Homo sapiens Immunoglobulin heavy variable 3-43D (IGHV3-43D) [P0DP04]

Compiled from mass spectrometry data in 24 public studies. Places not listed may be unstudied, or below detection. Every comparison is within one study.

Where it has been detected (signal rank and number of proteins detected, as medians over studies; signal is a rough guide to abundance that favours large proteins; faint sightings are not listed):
• aqueous humor | #170 of 740 (2 studies, 140 to 200)
• cerebrospinal fluid | #370 of 920 (5 studies, 210 to 470)
• vitreous humor | #320 of 590 (2 studies, 300 to 340)
• coronary artery | #520 of 880 (1 study)
• gingival crevicular fluid | #530 of 880 (1 study)
• breast | #1200 of 3500 (2 studies, 300 to 2100)
• saliva | #720 of 1200 (1 study)
• lymph node | #950 of 2000 (1 study)
• carotid artery | #1200 of 2200 (1 study)
• bronchoalveolar lavage fluid | #1300 of 2000 (1 study)
• ovarian carcinoma | #2100 of 4400 (1 study)
• right atrium | #2500 of 5200 (1 study)
• pancreatic stroma | #2800 of 5300 (1 study)
• lung | #3900 of 8800 (1 study)
• melanoma | #4700 of 7300 (1 study)

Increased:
• microdissected parenchymal regions of pancreas from pancreatic ductal adenocarcinoma patients; neoplastic parenchyma vs histologically healthy acinar parenchyma: 2.9-fold (n=9)
• full-thickness skin biopsies from leg wounds of healthy older adults; 7 days after wounding vs 1 day after wounding: 1.5-fold (n=14)

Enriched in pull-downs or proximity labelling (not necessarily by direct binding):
• Strep-Tactin pull-downs from pooled human blood plasma; streptolysin O pull-down vs GFP alone, undiluted plasma: quantified only in SLO undiluted (n=3, technical repeats)
• Strep-Tactin pull-downs from pooled human blood plasma; C5a peptidase pull-down vs GFP alone, undiluted plasma: quantified only in C5AP undiluted (n=3, technical repeats)